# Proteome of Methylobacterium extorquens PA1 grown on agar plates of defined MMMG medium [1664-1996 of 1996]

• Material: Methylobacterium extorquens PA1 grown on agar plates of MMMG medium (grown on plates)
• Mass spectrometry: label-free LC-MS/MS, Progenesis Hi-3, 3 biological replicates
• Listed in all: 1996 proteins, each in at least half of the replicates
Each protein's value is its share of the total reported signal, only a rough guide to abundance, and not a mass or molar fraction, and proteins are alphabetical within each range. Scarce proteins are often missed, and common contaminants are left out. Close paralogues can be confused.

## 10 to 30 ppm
{"gene or accession": "AT5G44020.1", "description": "HAD superfamily, subfamily IIIB acid phosphatase"}
{"gene or accession": "WP_003597547.1", "description": "hypothetical protein"}
{"gene or accession": "WP_003597618.1", "description": "ABC transporter substrate-binding protein"}
{"gene or accession": "WP_003598024.1", "description": "chromosomal replication initiator protein DnaA"}
{"gene or accession": "WP_003600694.1", "description": "hypothetical protein"}
{"gene or accession": "WP_003600715.1", "description": "portal protein"}
{"gene or accession": "WP_003601301.1", "description": "phytoene synthase"}
{"gene or accession": "WP_003601316.1", "description": "two-component system response regulator"}
{"gene or accession": "WP_003601459.1", "description": "hypothetical protein"}
{"gene or accession": "WP_003601966.1", "description": "hypothetical protein"}
{"gene or accession": "WP_003602557.1", "description": "DUF463 domain-containing protein"}
{"gene or accession": "WP_003602874.1", "description": "SsrA-binding protein"}
{"gene or accession": "WP_003602878.1", "description": "GTP pyrophosphokinase"}
{"gene or accession": "WP_003602882.1", "description": "GCN5 family N-acetyltransferase"}
{"gene or accession": "WP_003603768.1", "description": "phosphate starvation protein PhoH"}
{"gene or accession": "WP_003604000.1", "description": "hypothetical protein"}
{"gene or accession": "WP_003604303.1", "description": "transcriptional regulator"}
{"gene or accession": "WP_003605979.1", "description": "flagellar motor switch protein FliN"}
{"gene or accession": "WP_003606607.1", "description": "ATP-binding protein"}
{"gene or accession": "WP_004446832.1", "description": "hypothetical protein"}
{"gene or accession": "WP_012251846.1", "description": "short-chain dehydrogenase"}
{"gene or accession": "WP_012251892.1", "description": ""}
{"gene or accession": "WP_012252000.1", "description": "hypothetical protein"}
{"gene or accession": "WP_012252085.1", "description": "helicase"}
{"gene or accession": "WP_012252149.1", "description": "glycosyl transferase"}
{"gene or accession": "WP_012252167.1", "description": "membrane protein"}
{"gene or accession": "WP_012252191.1", "description": "RND transporter MFP subunit"}
{"gene or accession": "WP_012252276.1", "description": "beta-xylosidase"}
{"gene or accession": "WP_012252281.1", "description": "glycosyl transferase"}
{"gene or accession": "WP_012252285.1", "description": "B12-binding domain-containing radical SAM protein"}
{"gene or accession": "WP_012252319.1", "description": "arginase"}
{"gene or accession": "WP_012252413.1", "description": "DNA-binding protein"}
{"gene or accession": "WP_012252441.1", "description": "peptidoglycan-binding protein"}
{"gene or accession": "WP_012252455.1", "description": "chromosome segregation ATPase"}
{"gene or accession": "WP_012252545.1", "description": "hypothetical protein"}
{"gene or accession": "WP_012252668.1", "description": "hypothetical protein"}
{"gene or accession": "WP_012252740.1", "description": "branched chain amino acid ABC transporter substrate-binding protein"}
{"gene or accession": "WP_012252743.1", "description": "molybdopterin-binding protein"}
{"gene or accession": "WP_012252752.1", "description": "NADH-quinone oxidoreductase subunit M"}
{"gene or accession": "WP_012252831.1", "description": "alkanesulfonate monooxygenase"}
{"gene or accession": "WP_012252928.1", "description": "aspartate aminotransferase family protein"}
{"gene or accession": "WP_012252969.1", "description": "ABC transporter substrate-binding protein"}
{"gene or accession": "WP_012252977.1", "description": "hypothetical protein"}
{"gene or accession": "WP_012252989.1", "description": "ABC transporter"}
{"gene or accession": "WP_012253070.1", "description": "cob(I)yrinic acid a,c-diamide adenosyltransferase"}
{"gene or accession": "WP_012253090.1", "description": "sulfurtransferase"}
{"gene or accession": "WP_012253138.1", "description": ""}
{"gene or accession": "WP_012253194.1", "description": "potassium transporter Kup"}
{"gene or accession": "WP_012253252.1", "description": "hybrid sensor histidine kinase/response regulator"}
{"gene or accession": "WP_012253346.1", "description": "rhodanese"}
{"gene or accession": "WP_012253354.1", "description": "TIGR01620 family protein"}
{"gene or accession": "WP_012253389.1", "description": "triphosphoribosyl-dephospho-CoA synthase"}
{"gene or accession": "WP_012253392.1", "description": "hypothetical protein"}
{"gene or accession": "WP_012253395.1", "description": "dihydropteroate synthase"}
{"gene or accession": "WP_012253455.1", "description": "ArsR family transcriptional regulator"}
{"gene or accession": "WP_012253470.1", "description": "glutathione S-transferase"}
{"gene or accession": "WP_012253497.1", "description": "hypothetical protein"}
{"gene or accession": "WP_012253555.1", "description": "NAD-dependent dehydratase"}
{"gene or accession": "WP_012253647.1", "description": "MarR family transcriptional regulator"}
{"gene or accession": "WP_012253696.1", "description": "hypothetical protein"}
{"gene or accession": "WP_012253729.1", "description": "peptidase M23"}
{"gene or accession": "WP_012253878.1", "description": "NADPH:quinone reductase"}
{"gene or accession": "WP_012253889.1", "description": "hypothetical protein"}
{"gene or accession": "WP_012253935.1", "description": "glucose-6-phosphate 1-dehydrogenase"}
{"gene or accession": "WP_012253947.1", "description": "capsular polysaccharide biosynthesis protein"}
{"gene or accession": "WP_012253964.1", "description": "hypothetical protein"}
{"gene or accession": "WP_012253993.1", "description": "glutathione S-transferase"}
{"gene or accession": "WP_012254005.1", "description": "transglutaminase"}
{"gene or accession": "WP_012254067.1", "description": "amidohydrolase"}
{"gene or accession": "WP_012254109.1", "description": "HlyD family type I secretion periplasmic adaptor subunit"}
{"gene or accession": "WP_012254166.1", "description": "FAD-binding molybdopterin dehydrogenase"}
{"gene or accession": "WP_012254172.1", "description": "PAS domain-containing sensor histidine kinase"}
{"gene or accession": "WP_012254188.1", "description": "hybrid sensor histidine kinase/response regulator"}
{"gene or accession": "WP_012254192.1", "description": "molybdopterin-binding protein"}
{"gene or accession": "WP_012254193.1", "description": "molybdopterin biosynthesis protein"}
{"gene or accession": "WP_012254232.1", "description": "glyoxalase"}
{"gene or accession": "WP_012254423.1", "description": "Nrd protein"}
{"gene or accession": "WP_012254576.1", "description": "molybdopterin-binding protein"}
{"gene or accession": "WP_012254640.1", "description": "precorrin-6A synthase (deacetylating)"}
{"gene or accession": "WP_012254661.1", "description": "ABC transporter substrate-binding protein"}
{"gene or accession": "WP_012254671.1", "description": "hypothetical protein"}
{"gene or accession": "WP_012254675.1", "description": "diaminopimelate decarboxylase"}
{"gene or accession": "WP_012254709.1", "description": "lauroyl acyltransferase"}
{"gene or accession": "WP_012254819.1", "description": "hypothetical protein"}
{"gene or accession": "WP_012254849.1", "description": "hypothetical protein"}
{"gene or accession": "WP_012254857.1", "description": "16S rRNA (adenine(1518)-N(6)/adenine(1519)-N(6))-dimethyltransferase"}
{"gene or accession": "WP_012254866.1", "description": "organic solvent tolerance protein"}
{"gene or accession": "WP_012254883.1", "description": "xanthine dehydrogenase"}
{"gene or accession": "WP_012254916.1", "description": "glycosyl transferase family protein"}
{"gene or accession": "WP_012255010.1", "description": "membrane protein"}
{"gene or accession": "WP_012255012.1", "description": "hypothetical protein"}
{"gene or accession": "WP_012255035.1", "description": "hypothetical protein"}
{"gene or accession": "WP_012255043.1", "description": "acyl-CoA dehydrogenase"}
{"gene or accession": "WP_012255046.1", "description": "hypothetical protein"}
{"gene or accession": "WP_012255078.1", "description": "hypothetical protein"}
{"gene or accession": "WP_012255100.1", "description": "patatin"}
{"gene or accession": "WP_012255161.1", "description": "cytochrome P450"}
{"gene or accession": "WP_012255217.1", "description": "glycerophosphoryl diester phosphodiesterase"}
{"gene or accession": "WP_012255264.1", "description": "TonB-dependent receptor"}
{"gene or accession": "WP_012255289.1", "description": "hypothetical protein"}
{"gene or accession": "WP_012255316.1", "description": "XRE family transcriptional regulator"}
{"gene or accession": "WP_012255317.1", "description": "dTMP kinase"}
{"gene or accession": "WP_012255333.1", "description": "glycosyl transferase"}
{"gene or accession": "WP_012255393.1", "description": "hypothetical protein"}
{"gene or accession": "WP_012255417.1", "description": "hemolysin"}
{"gene or accession": "WP_012255431.1", "description": "glutamine--fructose-6-phosphate aminotransferase"}
{"gene or accession": "WP_012255515.1", "description": "metallophosphoesterase"}
{"gene or accession": "WP_012255521.1", "description": "two-component sensor histidine kinase"}
{"gene or accession": "WP_012255576.1", "description": "nitrate transporter"}
{"gene or accession": "WP_012255662.1", "description": "thiamine pyrophosphate protein"}
{"gene or accession": "WP_012255778.1", "description": "hypothetical protein"}
{"gene or accession": "WP_012255814.1", "description": "penicillin-binding protein 1A"}
{"gene or accession": "WP_012255815.1", "description": "adenylate cyclase"}
{"gene or accession": "WP_012255874.1", "description": "hypothetical protein"}
{"gene or accession": "WP_012255894.1", "description": "asparagine synthetase B"}
{"gene or accession": "WP_012255898.1", "description": "two-component system sensor histidine kinase/response regulator"}
{"gene or accession": "WP_012255900.1", "description": "signal transduction histidine kinase"}
{"gene or accession": "WP_012605836.1", "description": "hypothetical protein"}
{"gene or accession": "WP_015824741.1", "description": "phosphate ABC transporter, permease protein PstA"}
{"gene or accession": "WP_015952069.1", "description": "diguanylate cyclase"}
{"gene or accession": "WP_015952420.1", "description": "hypothetical protein"}
{"gene or accession": "WP_042508752.1", "description": "membrane protein"}
{"gene or accession": "WP_042508818.1", "description": "GCN5 family acetyltransferase"}
{"gene or accession": "WP_042508837.1", "description": "hypothetical protein"}
{"gene or accession": "WP_042508856.1", "description": "phosphatase"}
{"gene or accession": "WP_042508888.1", "description": "anhydro-N-acetylmuramic acid kinase"}
{"gene or accession": "WP_042508914.1", "description": "hydrolase"}
{"gene or accession": "WP_042508915.1", "description": "peptidase M48"}
{"gene or accession": "WP_042508917.1", "description": "nitrate ABC transporter substrate-binding protein"}
{"gene or accession": "WP_042508926.1", "description": "phosphorylase"}
{"gene or accession": "WP_042508976.1", "description": "hypothetical protein"}
{"gene or accession": "WP_042508982.1", "description": "agmatinase"}
{"gene or accession": "WP_042508994.1", "description": "cell division protein FtsK"}
{"gene or accession": "WP_042509000.1", "description": "histidine kinase"}
{"gene or accession": "WP_042509009.1", "description": "hypothetical protein"}
{"gene or accession": "WP_042509053.1", "description": ""}
{"gene or accession": "WP_042509115.1", "description": "inositol-3-phosphate synthase"}
{"gene or accession": "WP_042509157.1", "description": "hypothetical protein"}
{"gene or accession": "WP_042509275.1", "description": "metal ABC transporter permease"}

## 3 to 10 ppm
{"id": "WP_003597299.1", "name": "hypothetical protein"}
{"id": "WP_003598605.1", "name": "hypothetical protein"}
{"id": "WP_003598615.1", "name": "cyclic nucleotide-binding protein"}
{"id": "WP_003599096.1", "name": "membrane protein"}
{"id": "WP_003599579.1", "name": "(2Fe-2S)-binding protein"}
{"id": "WP_003599882.1", "name": "phosphoenolpyruvate carboxykinase"}
{"id": "WP_003600917.1", "name": "2-alkenal reductase"}
{"id": "WP_003601862.1", "name": "hypothetical protein"}
{"id": "WP_003601869.1", "name": "type I secretion protein"}
{"id": "WP_003602860.1", "name": "magnesium transporter"}
{"id": "WP_003602930.1", "name": "hypothetical protein"}
{"id": "WP_003603801.1", "name": "magnesium transporter CorA"}
{"id": "WP_003603892.1", "name": "beta-hydroxyacyl-ACP dehydratase"}
{"id": "WP_003604328.1", "name": "urea ABC transporter substrate-binding protein"}
{"id": "WP_004446573.1", "name": "formamidase"}
{"id": "WP_012251841.1", "name": "gluconolaconase"}
{"id": "WP_012252057.1", "name": "NAD-dependent dehydratase"}
{"id": "WP_012252095.1", "name": "hypothetical protein"}
{"id": "WP_012252112.1", "name": "chromosome segregation protein SMC"}
{"id": "WP_012252118.1", "name": "hypothetical protein"}
{"id": "WP_012252126.1", "name": "hypothetical protein"}
{"id": "WP_012252274.1", "name": "hypothetical protein"}
{"id": "WP_012252277.1", "name": "methyltransferase, TIGR04290 family"}
{"id": "WP_012252334.1", "name": "acetate kinase"}
{"id": "WP_012252375.1", "name": "gluconolactonase"}
{"id": "WP_012252514.1", "name": "5-formyltetrahydrofolate cyclo-ligase"}
{"id": "WP_012252538.1", "name": "helicase"}
{"id": "WP_012252542.1", "name": "ABC transporter ATP-binding protein"}
{"id": "WP_012252555.1", "name": "glycosyl transferase"}
{"id": "WP_012252556.1", "name": "hypothetical protein"}
{"id": "WP_012252567.1", "name": "MarR family transcriptional regulator"}
{"id": "WP_012252571.1", "name": "dTDP-4-dehydrorhamnose 3,5-epimerase"}
{"id": "WP_012252588.1", "name": "catalase"}
{"id": "WP_012252616.1", "name": "hypothetical protein"}
{"id": "WP_012252662.1", "name": "phosphatidylethanolamine-binding protein"}
{"id": "WP_012252707.1", "name": "cysteine hydrolase"}
{"id": "WP_012252711.1", "name": "short-chain dehydrogenase"}
{"id": "WP_012252715.1", "name": "hypothetical protein"}
{"id": "WP_012252797.1", "name": "multidrug transporter"}
{"id": "WP_012252832.1", "name": "sulfonate ABC transporter substrate-binding protein"}
{"id": "WP_012252878.1", "name": "glycosyl transferase"}
{"id": "WP_012252997.1", "name": "hypothetical protein"}
{"id": "WP_012253003.1", "name": "hypothetical protein"}
{"id": "WP_012253034.1", "name": ""}
{"id": "WP_012253088.1", "name": "bifunctional metallophosphatase/5'-nucleotidase"}
{"id": "WP_012253091.1", "name": "chromate transporter"}
{"id": "WP_012253309.1", "name": "nitrate ABC transporter substrate-binding protein"}
{"id": "WP_012253338.1", "name": "peptide-methionine (S)-S-oxide reductase"}
{"id": "WP_012253390.1", "name": "nickel transporter"}
{"id": "WP_012253398.1", "name": "hypothetical protein"}
{"id": "WP_012253407.1", "name": "LPS biosynthesis protein"}
{"id": "WP_012253440.1", "name": "signal transduction histidine kinase"}
{"id": "WP_012253493.1", "name": "glycosyl transferase"}
{"id": "WP_012253495.1", "name": "ethanolamine ammonia lyase large subunit"}
{"id": "WP_012253573.1", "name": "hypothetical protein"}
{"id": "WP_012253596.1", "name": "acyl-CoA thioesterase II"}
{"id": "WP_012253637.1", "name": "haloacid dehalogenase"}
{"id": "WP_012253656.1", "name": "hypothetical protein"}
{"id": "WP_012253775.1", "name": "hypothetical protein"}
{"id": "WP_012253807.1", "name": "hypothetical protein"}
{"id": "WP_012253810.1", "name": "NUDIX hydrolase"}
{"id": "WP_012253894.1", "name": "hypothetical protein"}
{"id": "WP_012253971.1", "name": "heparinase"}
{"id": "WP_012254095.1", "name": "RNA pseudouridine synthase"}
{"id": "WP_012254148.1", "name": "endo-1,3-beta-glucanase"}
{"id": "WP_012254165.1", "name": "(2Fe-2S)-binding protein"}
{"id": "WP_012254194.1", "name": "molybdopterin-guanine dinucleotide biosynthesis protein B"}
{"id": "WP_012254204.1", "name": "hypothetical protein"}
{"id": "WP_012254273.1", "name": "transcriptional regulator"}
{"id": "WP_012254379.1", "name": "hypothetical protein"}
{"id": "WP_012254424.1", "name": "hypothetical protein"}
{"id": "WP_012254440.1", "name": "hybrid sensor histidine kinase/response regulator"}
{"id": "WP_012254441.1", "name": "plasmid stabilization protein"}
{"id": "WP_012254456.1", "name": "short-chain dehydrogenase"}
{"id": "WP_012254524.1", "name": "phosphoesterase"}
{"id": "WP_012254601.1", "name": "hypothetical protein"}
{"id": "WP_012254658.1", "name": "aliphatic sulfonate ABC transporter ATP-binding protein"}
{"id": "WP_012254682.1", "name": "exopolyphosphatase"}
{"id": "WP_012254705.1", "name": "hypothetical protein"}
{"id": "WP_012254749.1", "name": "NADP-dependent alcohol dehydrogenase"}
{"id": "WP_012254812.1", "name": "endonuclease"}
{"id": "WP_012254879.1", "name": "dimethyl sulfone monooxygenase SfnG"}
{"id": "WP_012254880.1", "name": "SfnB family sulfur acquisition oxidoreductase"}
{"id": "WP_012254938.1", "name": "ABC transporter substrate-binding protein"}
{"id": "WP_012254941.1", "name": "glycine/betaine ABC transporter substrate-binding protein"}
{"id": "WP_012255003.1", "name": "hypothetical protein"}
{"id": "WP_012255004.1", "name": "LuxR family transcriptional regulator"}
{"id": "WP_012255024.1", "name": "acid-resistance protein"}
{"id": "WP_012255062.1", "name": "fluoroacetate dehalogenase"}
{"id": "WP_012255107.1", "name": "hypothetical protein"}
{"id": "WP_012255112.1", "name": "MBL fold metallo-hydrolase"}
{"id": "WP_012255115.1", "name": "alanine racemase"}
{"id": "WP_012255162.1", "name": "pyridine nucleotide-disulfide oxidoreductase"}
{"id": "WP_012255194.1", "name": "carboxylate-amine ligase"}
{"id": "WP_012255277.1", "name": "hypothetical protein"}
{"id": "WP_012255288.1", "name": "hypothetical protein"}
{"id": "WP_012255290.1", "name": "hypothetical protein"}
{"id": "WP_012255293.1", "name": "ATP-dependent DNA helicase RecG"}
{"id": "WP_012255332.1", "name": "lipoate-protein ligase B"}
{"id": "WP_012255371.1", "name": "signal transduction histidine kinase"}
{"id": "WP_012255379.1", "name": "alpha/beta hydrolase"}
{"id": "WP_012255387.1", "name": "MFS transporter"}
{"id": "WP_012255414.1", "name": "protein-tyrosine-phosphatase"}
{"id": "WP_012255422.1", "name": "hypothetical protein"}
{"id": "WP_012255430.1", "name": "N-acetylglucosamine-6-phosphate deacetylase"}
{"id": "WP_012255438.1", "name": "hypothetical protein"}
{"id": "WP_012255452.1", "name": "hypothetical protein"}
{"id": "WP_012255456.1", "name": "TetR family transcriptional regulator"}
{"id": "WP_012255503.1", "name": "LysR family transcriptional regulator"}
{"id": "WP_012255513.1", "name": "hypothetical protein"}
{"id": "WP_012255518.1", "name": "hypothetical protein"}
{"id": "WP_012255558.1", "name": "molybdate ABC transporter substrate-binding protein"}
{"id": "WP_012255562.1", "name": "phosphotyrosine protein phosphatase"}
{"id": "WP_012255626.1", "name": "alpha/beta hydrolase"}
{"id": "WP_012255641.1", "name": "patatin"}
{"id": "WP_012255753.1", "name": "hypothetical protein"}
{"id": "WP_012255762.1", "name": "hypothetical protein"}
{"id": "WP_012255781.1", "name": "2-nitropropane dioxygenase"}
{"id": "WP_012255810.1", "name": "GCN5 family N-acetyltransferase"}
{"id": "WP_012255813.1", "name": "peptidase"}
{"id": "WP_012255838.1", "name": "magnesium-protoporphyrin IX monomethyl ester cyclase"}
{"id": "WP_012255850.1", "name": "cobalamin-binding protein"}
{"id": "WP_012255857.1", "name": "gluconate 2-dehydrogenase"}
{"id": "WP_012605725.1", "name": "multidrug ABC transporter ATP-binding protein"}
{"id": "WP_015822915.1", "name": "transcriptional regulator"}
{"id": "WP_042508741.1", "name": "histidine kinase"}
{"id": "WP_042508751.1", "name": "hypothetical protein"}
{"id": "WP_042508765.1", "name": "hypothetical protein"}
{"id": "WP_042508799.1", "name": "UDP-phosphate glucose phosphotransferase"}
{"id": "WP_042508811.1", "name": "hypothetical protein"}
{"id": "WP_042508814.1", "name": "histidine kinase"}
{"id": "WP_042508829.1", "name": "glycosyl transferase family 1"}
{"id": "WP_042508861.1", "name": "hypothetical protein"}
{"id": "WP_042508876.1", "name": "hypothetical protein"}
{"id": "WP_042508903.1", "name": "protein kinase"}
{"id": "WP_042508929.1", "name": "PAS domain-containing sensor histidine kinase"}
{"id": "WP_042508967.1", "name": "hypothetical protein"}
{"id": "WP_042509016.1", "name": "thiol:disulfide interchange protein"}
{"id": "WP_042509046.1", "name": "histidine kinase"}
{"id": "WP_042509098.1", "name": "4Fe-4S ferredoxin"}
{"id": "WP_042509141.1", "name": "NAD-dependent epimerase"}
{"id": "WP_042509183.1", "name": "glycosyl transferase"}
{"id": "WP_042509253.1", "name": "aspartate ammonia-lyase"}
{"id": "WP_052293423.1", "name": "hypothetical protein"}
{"id": "ZZ_FGCZCont0187", "name": "K1CN_HUMAN KERATIN, TYPE I CYTOSKELETAL 14 (CYTOK"}
{"id": "ZZ_FGCZCont0251", "name": "K2C5_HUMAN KERATIN, TYPE II CYTOSKELETAL 5 (CYTOK"}

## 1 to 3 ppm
{"id": "AT1G15820.1", "description": "light harvesting complex photosystem II subunit 6"}
{"id": "AT3G47800.1", "description": "Galactose mutarotase-like superfamily protein"}
{"id": "AT3G63160.1", "description": "FUNCTIONS IN: molecular_function unknown"}
{"id": "WP_003602621.1", "description": "sulfonate ABC transporter ATP-binding protein"}
{"id": "WP_003603222.1", "description": "hypothetical protein"}
{"id": "WP_003603795.1", "description": "chromosome partitioning protein"}
{"id": "WP_012251859.1", "description": "lactate dehydrogenase"}
{"id": "WP_012251886.1", "description": "cysteine hydrolase"}
{"id": "WP_012252047.1", "description": "potassium-transporting ATPase subunit B"}
{"id": "WP_012252283.1", "description": "hypothetical protein"}
{"id": "WP_012252344.1", "description": "hypothetical protein"}
{"id": "WP_012252347.1", "description": "cupin"}
{"id": "WP_012252399.1", "description": "membrane protein"}
{"id": "WP_012253333.1", "description": "aminoglycoside phosphotransferase"}
{"id": "WP_012253348.1", "description": "MBL fold metallo-hydrolase"}
{"id": "WP_012253893.1", "description": "membrane protein"}
{"id": "WP_012254099.1", "description": "phytoene desaturase"}
{"id": "WP_012254577.1", "description": "hypothetical protein"}
{"id": "WP_012254605.1", "description": "ABC transporter substrate-binding protein"}
{"id": "WP_012254723.1", "description": "ABC transporter substrate-binding protein"}
{"id": "WP_012254839.1", "description": "4-oxalocrotonate tautomerase"}
{"id": "WP_012254852.1", "description": "glutathione S-transferase"}
{"id": "WP_012255052.1", "description": "MFS transporter"}
{"id": "WP_012255063.1", "description": "oxidoreductase"}
{"id": "WP_012255199.1", "description": "serine hydrolase"}
{"id": "WP_012255201.1", "description": "glutathione S-transferase"}
{"id": "WP_012255702.1", "description": "hypothetical protein"}
{"id": "WP_012255757.1", "description": "NAD(P)H-hydrate dehydratase"}
{"id": "WP_012255896.1", "description": "hypothetical protein"}
{"id": "WP_015823996.1", "description": "hypothetical protein"}
{"id": "WP_042508691.1", "description": "methyltransferase type 11"}
{"id": "WP_042508788.1", "description": "BMP family ABC transporter substrate-binding protein"}
{"id": "WP_042508813.1", "description": "TonB-dependent receptor"}
{"id": "WP_042509182.1", "description": "hypothetical protein"}

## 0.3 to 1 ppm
{"gene or accession": "AT1G03220.1", "description": "Eukaryotic aspartyl protease family protein"}
{"gene or accession": "WP_012251864.1", "description": "phosphoketolase"}
{"gene or accession": "WP_012252759.1", "description": "hypothetical protein"}
{"gene or accession": "WP_012253345.1", "description": "thiol reductase thioredoxin"}
{"gene or accession": "WP_012254101.1", "description": "O-methyltransferase"}
{"gene or accession": "WP_012254151.1", "description": "L-sorbosone dehydrogenase"}
{"gene or accession": "WP_012254608.1", "description": "DSBA oxidoreductase"}
{"gene or accession": "WP_012254613.1", "description": "hypothetical protein"}
{"gene or accession": "WP_012254718.1", "description": "hypothetical protein"}
{"gene or accession": "WP_012255171.1", "description": "porin"}
{"gene or accession": "WP_042508899.1", "description": "FAD-binding monooxygenase"}

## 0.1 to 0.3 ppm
{"gene or accession": "AT4G20760.1", "description": "NAD(P)-binding Rossmann-fold superfamily protein"}
{"gene or accession": "WP_012252848.1", "description": "oleate hydratase"}
{"gene or accession": "WP_012255388.1", "description": "hypothetical protein"}